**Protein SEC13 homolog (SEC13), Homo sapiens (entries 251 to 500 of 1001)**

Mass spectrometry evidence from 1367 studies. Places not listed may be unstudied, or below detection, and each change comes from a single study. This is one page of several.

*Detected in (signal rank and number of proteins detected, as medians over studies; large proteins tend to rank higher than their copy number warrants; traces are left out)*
NT2-D1 cells: rank 1000 of 4800 (1 study)
teratoma: rank 840 of 3400 (1 study)
A2780 cells: rank 1100 of 6100 (4 studies, 820 to 2200)
Huh7 xenograft tumor (Homo sapiens with Mus musculus): rank 960 of 4400 (1 study)
OMM2.5 cells: rank 840 of 3400 (1 study)
ocular surface: rank 580 of 1600 (1 study)
A549-ACE2 cells: rank 1100 of 5700 (3 studies, 1100 to 2000)
MM6 cells: rank 1100 of 5900 (1 study)
olfactory neuroepithelial cells: rank 790 of 2900 (1 study)
HEL cells: rank 1100 of 5500 (1 study)
iPSC-derived midbrain progenitor cells: rank 1200 of 6700 (1 study)
pancreatic tumor epithelium: rank 820 of 3200 (1 study)
Expi293F cells: rank 850 of 3400 (1 study)
Patu-T cells: rank 770 of 2800 (1 study)
A549 cells (Homo sapiens with Influenza B virus): rank 1100 of 5300 (1 study)
A673 cells: rank 1100 of 5900 (2 studies, 1000 to 1200)
A549-ACE2 cells (Homo sapiens with Severe acute respiratory syndrome coronavirus 2): rank 1100 of 5700 (3 studies, 1100 to 2100)
C1R cells: rank 690 of 2200 (1 study)
HEK293 cells: rank 1100 of 5500 (52 studies, middle half 910 to 1400)
NCI-H838 cells: rank 830 of 3100 (1 study)
intervertebral disc (Homo sapiens with Mycobacterium tuberculosis): rank 550 of 1400 (1 study)
HK-2 cells: rank 1000 of 4600 (2 studies, 610 to 1400)
naive T cells: rank 1100 of 5400 (1 study)
iPSC-derived cardiac cells: rank 1200 of 6800 (1 study)
SD-1 cells: rank 1100 of 5700 (1 study)
OV81.2 cells: rank 1300 of 7200 (1 study)
SCC-25 cells: rank 850 of 3300 (1 study)
ML-2 cells: rank 1100 of 5800 (1 study)
skeletal muscle myotubes: rank 870 of 3400 (2 studies, 480 to 1300)
liver: rank 1000 of 4700 (20 studies, middle half 730 to 1400)
testicular peritubular cells: rank 760 of 2600 (2 studies, 530 to 990)
primary hepatocytes: rank 1100 of 4900 (3 studies, 720 to 1100)
peripheral blood leukocytes: rank 960 of 4100 (1 study)
H1299 cells: rank 1300 of 7300 (3 studies, 1000 to 2000)
MM.1S cells: rank 1100 of 5600 (8 studies, middle half 930 to 1400)
fibroblasts (Homo sapiens with Human betaherpesvirus 5): rank 1300 of 6900 (1 study)
T47D cells: rank 990 of 4300 (8 studies, middle half 880 to 1700)
colorectal tumor: rank 960 of 4000 (5 studies, 820 to 2500)
endometrial stromal cells: rank 540 of 1300 (1 study)
NB4 cells: rank 1100 of 4900 (2 studies, 920 to 1200)
foreskin fibroblasts: rank 830 of 3000 (3 studies, 620 to 1200)
Jurkat cells: rank 1100 of 5600 (19 studies, middle half 860 to 1300)
femoral artery: rank 920 of 3600 (1 study)
A549 cells: rank 1200 of 6300 (28 studies, middle half 990 to 1500)
SIG-M5 cells: rank 1200 of 5800 (1 study)
SW48 cells: rank 880 of 3400 (1 study)
myoblasts: rank 790 of 2700 (2 studies, 630 to 940)
dental pulp: rank 450 of 870 (1 study)
HEK293T cells: rank 1100 of 5200 (47 studies, middle half 880 to 1500)
HMC3 cells: rank 1400 of 8100 (2 studies, 1100 to 1600)
OCI cells: rank 820 of 2900 (1 study)
head and neck squamous cell carcinoma tumor: rank 1500 of 9200 (1 study)
CD34+ bone marrow cells: rank 980 of 4100 (1 study)
pericytes: rank 1200 of 6500 (1 study)
placental villi: rank 870 of 3200 (1 study)
pancreatic cancer cells: rank 1200 of 6300 (3 studies, 1000 to 1500)
BEAS-2B cells: rank 1100 of 5100 (2 studies, 910 to 1300)
skin mast cells: rank 830 of 2900 (1 study)
pancreatic duct-like organoids: rank 1100 of 5200 (2 studies, 990 to 1200)
cartilage chondrocytes: rank 860 of 3100 (1 study)
RS4;11 cells: rank 1200 of 5800 (1 study)
HEK293A cells: rank 1000 of 4400 (1 study)
brain organoids (Homo sapiens with Oropouche virus): rank 1100 of 5200 (1 study)
MIA PaCa-2 cells: rank 1100 of 5100 (11 studies, middle half 940 to 1200)
H441 cells: rank 1400 of 7600 (3 studies, 1300 to 1500)
mobilized peripheral blood CD34+ cells: rank 1400 of 8300 (1 study)
brain microvascular endothelial cells: rank 1100 of 4900 (5 studies, 730 to 1200)
breast tumor: rank 1100 of 4600 (5 studies, 660 to 1600)
NB1 cells: rank 1400 of 8300 (2 studies, 1200 to 1700)
CD4+CCR6+ T cells: rank 1100 of 5000 (1 study)
MKL-1 cells (Homo sapiens with Merkel cell polyomavirus): rank 980 of 3900 (1 study)
placenta: rank 700 of 2000 (2 studies, 520 to 880)
HGEK-16 gingival keratinocytes (Homo sapiens with Aggregatibacter actinomycetemcomitans): rank 900 of 3300 (1 study)
iPSC-derived neurons: rank 1300 of 6800 (6 studies, 1100 to 3800)
RD cells: rank 1400 of 7700 (2 studies, 1200 to 1500)
HFFF-TERT fibroblasts (Homo sapiens with human cytomegalovirus): rank 1200 of 5800 (1 study)
MRC-5 cells (Homo sapiens with Simian adenovirus Y25 with Severe acute respiratory syndrome coronavirus 2): rank 1200 of 5900 (1 study)
OCI-Ly1 cells: rank 1400 of 7900 (1 study)
A375 cells: rank 1200 of 5800 (15 studies, middle half 780 to 1500)
NUGC cells: rank 750 of 2200 (1 study)
luminal progenitor cells: rank 1200 of 5800 (1 study)
bone marrow stromal cells: rank 840 of 2800 (2 studies, 640 to 1000)
RPTEC/TERT1 cells: rank 910 of 3300 (2 studies, 900 to 920)
trophoblast stem cells: rank 1100 of 5200 (2 studies, 880 to 1400)
patient-derived tumoroids: rank 1300 of 6600 (1 study)
jejunal enteroids: rank 1300 of 6700 (1 study)
PC-3 cells: rank 1200 of 5800 (10 studies, middle half 930 to 1600)
JeKo-1 cells: rank 1200 of 5500 (1 study)
bronchial epithelial cells: rank 1100 of 4600 (2 studies, 890 to 1300)
A431 cells: rank 1200 of 6200 (4 studies, 1000 to 2500)
HGEK-16 gingival keratinocytes (Homo sapiens with Aggregatibacter aphrophilus): rank 920 of 3300 (1 study)
HFFF2 cells: rank 1300 of 6700 (1 study)
intestine: rank 780 of 2400 (2 studies, 560 to 990)
HaCaT cells: rank 1000 of 3900 (7 studies, 700 to 2400)
HT-29 cells: rank 1400 of 7100 (6 studies, 1100 to 1800)
MV4-11 cells: rank 1300 of 6300 (6 studies, 660 to 1600)
SK-BR-3 cells: rank 1200 of 5600 (3 studies, 390 to 1800)
induced pluripotent stem cells: rank 1300 of 7000 (20 studies, middle half 1100 to 1600)
iPSC-derived cardiomyocytes: rank 1100 of 4600 (8 studies, middle half 890 to 1400)
induced neurons: rank 1300 of 6400 (5 studies, 830 to 2100)
CD8+ CAR-T cells: rank 1300 of 6400 (1 study)
Huh7 cells (Homo sapiens with Severe acute respiratory syndrome coronavirus 2): rank 1200 of 5900 (2 studies, 940 to 1500)
KM12C cells: rank 1300 of 6800 (1 study)
DAOY cells: rank 1200 of 5900 (2 studies, 950 to 1500)
BT-20 cells: rank 1300 of 6000 (2 studies, 720 to 1800)
A1847 cells: rank 1100 of 4400 (1 study)
AGS cells: rank 1200 of 5300 (3 studies, 1200 to 1600)
intracellular in epithelial cells (Pseudomonas aeruginosa with Homo sapiens): rank 1100 of 4200 (1 study)
SW620 cells: rank 1200 of 5000 (6 studies, 790 to 2300)
lymph node: rank 730 of 2000 (1 study)
HepaRG cells: rank 770 of 2200 (3 studies, 740 to 970)
Hs 766T cells: rank 800 of 2400 (2 studies, 770 to 840)
keratinocytes: rank 1000 of 4100 (6 studies, 830 to 1200)
pancreas: rank 980 of 3600 (6 studies, 660 to 2700)
LS1034 cells: rank 1500 of 7900 (1 study)
perirhinal cortex: rank 1200 of 4900 (1 study)
H4 cells: rank 1200 of 5100 (1 study)
intestinal epithelial cell monolayers: rank 1200 of 5500 (1 study)
oral squamous cell carcinoma tissue: rank 680 of 1700 (1 study)
urinary bladder: rank 920 of 3100 (2 studies, 760 to 1100)
AsPC-1 cells: rank 1000 of 4000 (3 studies, 690 to 1100)
cerebral organoids: rank 1300 of 5700 (8 studies, middle half 1100 to 1500)
Huh7 cells (Homo sapiens with SARS coronavirus): rank 1300 of 6500 (1 study)
1BR3-hTERT cells: rank 1400 of 7400 (1 study)
RPE1 cells: rank 1000 of 3800 (4 studies, 630 to 1600)
ascending colon: rank 800 of 2300 (1 study)
brown adipocytes: rank 920 of 3100 (1 study)
HFE cells: rank 690 of 1700 (1 study)
3D bone model: rank 970 of 3300 (1 study)
blastocyst: rank 1300 of 5800 (1 study)
MCF10A cells: rank 1100 of 4500 (10 studies, middle half 900 to 1300)
RPMI-8226 cells: rank 1300 of 6200 (2 studies, 1100 to 1500)
prostate tumor xenograft: rank 650 of 1500 (1 study)
mature monocyte-derived dendritic cells (Homo sapiens with human herpesvirus 1): rank 1000 of 3800 (1 study)
MFM223 and MDA-MB-231 cells: rank 1400 of 6900 (1 study)
HSMM-C3 cells: rank 1100 of 4100 (1 study)
NIH:OVCAR-3 cells: rank 1200 of 4900 (1 study)
UM-UC-3 cells: rank 1100 of 4100 (2 studies, 610 to 1600)
iPSC-derived cortical neurons: rank 1300 of 5500 (2 studies, 980 to 1500)
PLB-985 cells: rank 1300 of 5900 (1 study)
RH36 cells: rank 1100 of 4300 (1 study)
THP-1 cells (Homo sapiens with Semliki Forest virus): rank 1200 of 4900 (1 study)
Ramos cells: rank 1100 of 4500 (5 studies, 1000 to 1700)
H1944 cells: rank 880 of 2700 (1 study)
intervertebral disc: rank 640 of 1400 (1 study)
SK-OV-3 cells: rank 1100 of 3900 (5 studies, 660 to 1600)
LUHMES cells: rank 1200 of 4700 (2 studies, 770 to 1600)
KG-1a cells: rank 1300 of 6000 (1 study)
differentiated SH-SY5Y cells: rank 620 of 1300 (1 study)
JHOC-5 cells: rank 1400 of 6900 (2 studies, 1100 to 1700)
NCI-H23 cells: rank 1300 of 5400 (2 studies, 830 to 1700)
THP-1 macrophages: rank 1200 of 4800 (9 studies, middle half 890 to 1500)
monocyte-derived mature dendritic cells (Homo sapiens with Human alphaherpesvirus 1): rank 1100 of 3900 (1 study)
colon mucosa: rank 1100 of 3700 (4 studies, 790 to 1300)
H4 neuroglioma cells: rank 1000 of 3500 (1 study)
AML cells: rank 1300 of 5800 (4 studies, 740 to 2300)
LN-18 cells: rank 820 of 2300 (1 study)
LN-229 cells: rank 930 of 2900 (1 study)
hESC-derived organoids: rank 1500 of 7200 (1 study)
HCC1937 cells: rank 1100 of 4100 (1 study)
MRC-5 cells: rank 1000 of 3500 (3 studies, 430 to 1100)
endothelial cells: rank 900 of 2700 (2 studies, 610 to 1200)
JJN-3 cells: rank 1600 of 8400 (1 study)
Ewing sarcoma xenograft tumors (Homo sapiens with Mus musculus): rank 1300 of 5600 (1 study)
A549 cells (Homo sapiens with Severe acute respiratory syndrome coronavirus 2): rank 1100 of 4100 (4 studies, 950 to 1800)
prostate cancer organoids: rank 1500 of 7100 (1 study)
pancreatic islets: rank 1200 of 4700 (3 studies, 780 to 1500)
Kasumi-1 cells: rank 1200 of 4500 (3 studies, 860 to 1200)
A549 cells (Homo sapiens with Simian adenovirus Y25 with Severe acute respiratory syndrome coronavirus 2): rank 1400 of 6400 (1 study)
HFFF-TERT fibroblasts: rank 1400 of 6900 (2 studies, 1300 to 1600)
451Lu cells: rank 1100 of 4000 (1 study)
LS174T cells: rank 1200 of 4700 (2 studies, 920 to 1500)
HCA2 fibroblasts: rank 780 of 2000 (1 study)
UT-7 cells: rank 1300 of 5900 (1 study)
SeAx cells: rank 1000 of 3500 (1 study)
SKM-1 cells: rank 1400 of 6000 (1 study)
monocyte-derived macrophages: rank 1200 of 5000 (8 studies, middle half 1100 to 1600)
Huh7 cells (Homo sapiens with MERS coronavirus): rank 1500 of 6900 (1 study)
air-liquid interface bronchial epithelial cultures (Homo sapiens with Rhinovirus C): rank 770 of 1900 (1 study)
tumor-associated macrophages: rank 1200 of 4700 (2 studies, 900 to 1500)
epidermis: rank 840 of 2300 (3 studies, 570 to 860)
breast: rank 1200 of 4200 (4 studies, 750 to 1500)
pancreatic cancer cell lines: rank 1000 of 3500 (1 study)
iPSC-derived retinal pigment epithelium: rank 1500 of 7600 (1 study)
Huh-7 Lunet cells: rank 920 of 2700 (1 study)
umbilical cord blood: rank 830 of 2200 (1 study)
ERα-CALUX cells: rank 1200 of 4700 (1 study)
SET-2 cells: rank 1400 of 5900 (1 study)
iris: rank 930 of 2800 (1 study)
OCI-AML3 cells: rank 1200 of 4300 (3 studies, 470 to 1200)
HMy2.C1R cells: rank 1600 of 7700 (1 study)
SK-N-BE(2) cells: rank 1400 of 6600 (2 studies, 1400 to 1500)
MDA-MB-468 cells: rank 1300 of 5600 (5 studies, 950 to 2300)
RERF-LC-KJ cells: rank 1000 of 3300 (1 study)
HPAF-II cells: rank 1100 of 3800 (2 studies, 1000 to 1200)
gastric cancer cell lines: rank 1500 of 7500 (1 study)
MelJuSo cells: rank 1300 of 5000 (2 studies, 1100 to 1500)
brainstem organoids: rank 980 of 3000 (1 study)
BT12 cells: rank 870 of 2400 (1 study)
stem cell-derived cardiomyocyte aggregates: rank 1100 of 4000 (1 study)
neural stem cell spheroids: rank 920 of 2600 (1 study)
pancreatic neuroendocrine neoplasm: rank 1500 of 7000 (1 study)
iPSC-derived midbrain dopaminergic neurons: rank 1500 of 6800 (2 studies, 1000 to 1900)
MDA-MB-231 cells: rank 1200 of 4200 (39 studies, middle half 800 to 1400)
HFF-1 cells (Homo sapiens with Human betaherpesvirus 5): rank 1300 of 5100 (1 study)
hepatocyte-like cells: rank 1000 of 3300 (1 study)
fibroblastic foci: rank 930 of 2700 (1 study)
HGEK-16 gingival keratinocytes: rank 1000 of 3100 (1 study)
CD3+ T cells: rank 1000 of 3100 (1 study)
myotubes: rank 910 of 2500 (3 studies, 860 to 1200)
OVCAR-3 cells: rank 1600 of 7300 (3 studies, 520 to 2600)
HFFF-TERT fibroblasts (Homo sapiens with Vaccinia virus): rank 1500 of 6900 (2 studies, 1400 to 1600)
MDA-MB-435 cells: rank 820 of 2000 (1 study)
THP-1 cells: rank 1300 of 4800 (17 studies, middle half 1100 to 1500)
WI-38 cells: rank 910 of 2500 (1 study)
Burkitt lymphoma tumor: rank 1300 of 4900 (1 study)
C-28/I2 cells: rank 1100 of 3800 (1 study)
melanoma: rank 1600 of 7300 (3 studies, 1100 to 2900)
PL45 cells: rank 910 of 2500 (1 study)
OCI-AML5 cells: rank 1400 of 5900 (1 study)
293T cells: rank 1300 of 5400 (2 studies, 830 to 1800)
A549-hACE2 cells (Homo sapiens with Severe acute respiratory syndrome coronavirus 2): rank 1500 of 6700 (1 study)
ES-2 cells: rank 1300 of 4800 (1 study)
pericytes (Homo sapiens with Human immunodeficiency virus 1 with Severe acute respiratory syndrome coronavirus 2): rank 1500 of 6500 (1 study)
valve interstitial cells: rank 1600 of 7600 (1 study)
astrocytes: rank 1200 of 4000 (3 studies, 1000 to 1400)
honeycomb cyst airway: rank 1100 of 3500 (1 study)
KG-1 cells: rank 1400 of 6000 (1 study)
low-grade serous ovarian cancer cells: rank 1100 of 3400 (1 study)
ME-1 cells: rank 1400 of 5800 (1 study)
786-O cells: rank 810 of 1900 (2 studies, 750 to 870)
H9 embryonic stem cells: rank 1300 of 4600 (1 study)
HEL92.1.7 cells: rank 1400 of 5800 (1 study)
GSC456 glioblastoma stem cells: rank 1600 of 7000 (1 study)
colorectal adenoma: rank 1500 of 6300 (2 studies, 1300 to 1600)
SW480 cells: rank 1500 of 6700 (8 studies, middle half 1400 to 1800)
HFFF2 cells (Homo sapiens with Human betaherpesvirus 5): rank 1500 of 6800 (1 study)
A549-hACE2 cells: rank 1500 of 6700 (1 study)
pluripotent stem cell-derived neurons: rank 1200 of 4100 (1 study)
hepatocyte spheroids: rank 1100 of 3200 (3 studies, 820 to 1100)
MUTZ-3 cells: rank 1200 of 4200 (1 study)
induced regulatory T cells: rank 1100 of 3500 (1 study)
hepatocytes: rank 1100 of 3500 (7 studies, 900 to 1300)
EGI-1 cells: rank 1400 of 5800 (1 study)
CaOV3 cells: rank 1300 of 5000 (1 study)
NCI-H1568 cells: rank 1600 of 7200 (1 study)
1411H cells: rank 860 of 2100 (1 study)
SK-HEP-1 cells: rank 1100 of 3600 (1 study)
BT40 cells: rank 1300 of 4600 (1 study)
QH cells: rank 1100 of 3500 (1 study)